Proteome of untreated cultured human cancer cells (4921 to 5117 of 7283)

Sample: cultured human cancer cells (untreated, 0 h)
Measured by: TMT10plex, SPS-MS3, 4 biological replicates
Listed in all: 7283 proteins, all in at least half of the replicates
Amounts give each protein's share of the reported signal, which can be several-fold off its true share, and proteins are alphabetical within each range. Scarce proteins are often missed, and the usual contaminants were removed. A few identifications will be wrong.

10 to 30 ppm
ABLIM1
ACP6
ADNP2
AMD1
AP4B1
ARHGAP10
ARHGEF18
AS3MT
ATL2
ATP5PF
ATP6AP2
ATP6V1G1
BABAM2
BARD1
BCS1L
BLTP3B
BRCA1
C2CD3
C2orf72
C2orf76
CARMIL1
CASKIN2
CASP1
CCDC85B
CCNT1
CDC42EP4
CDC7
CDCA5
CDKN2A
CDYL
CENPT
CETN2
CHAC2
CHM
CHUK
CLEC11A
CLN5
CLYBL
COA7
COG8
CTNNA2
CTU1
DBF4
DEPDC1
DESI1
DLG3
DLG5
DNAJB14
DYNC2I2
ELF2
EPC1
ERO1B
ESCO2
ESPL1
ESRRA
ESS2
ETV6
EVL
FBH1
FEZ2
FIZ1
FNTB
GATB
GNAI3
GNPAT
GOLGA1
GOLGA7
GPC5
GPX1
GTF2A1
GTF2H4
HAUS4
HDAC3
HEXIM2
HOXC6
HSCB
ISCA1
JADE3
KANSL1
KIAA0586
KIF18A
LAGE3
LIN9
LONP2
LPCAT4
LRCH1
LTBP4
MALT1
MARCHF5
MCM8
MCU
ME1
MED27
MINK1
MIS18A
MRAS
MRPL34
MRPS28
MRRF
MSL1
MT-ATP8
MTMR2
MZT2B
NBEAL2
NCBP2AS2
NDE1
NDRG2
NDRG3
NDUFB5
NEK4
NHP2
NPRL3
NR2F6
NSMAF
NT5DC2
NUDT16L1
OGDHL
PANK3
PDP1
PEX11B
PHF20L1
PIK3R1
POLA2
POLM
PPCDC
PRCP
PRKAB1
PRR36
PSME3IP1
PSRC1
PTPN9
RAD51
RAD54L
RAPGEF1
RAPH1
RBMX2
RERE
RNF187
RPL35
RSRC1
RXRA
S100PBP
SEC24A
SELENOH
SELENOS
SENP5
SHARPIN
SIRT6
SLC25A10
SLC38A10
SLC39A14
SLC39A6
SLC44A1
SMYD3
SNRNP27
SNRPE
SPRYD4
SRSF8
SSBP3
SSR1
STK38L
SUV39H1
TBC1D12
TBC1D20
TEFM
TENT2
TGFB1
TLK1
TMEM205
TMLHE
TNFRSF10B
TNFRSF10D
TNIP1
TNIP2
TOR1AIP2
TP53
TPRKB
TRAIP
TRAPPC3
TRIM5
UBE2F
UBE4A
UBR1
ULK3
USP4
UVRAG
VPS37B
WDR73
WDR89
WIPI2
ZBTB1
ZDHHC5
ZMYND11
ZNF507
ZNF740
ZNF865
ZXDC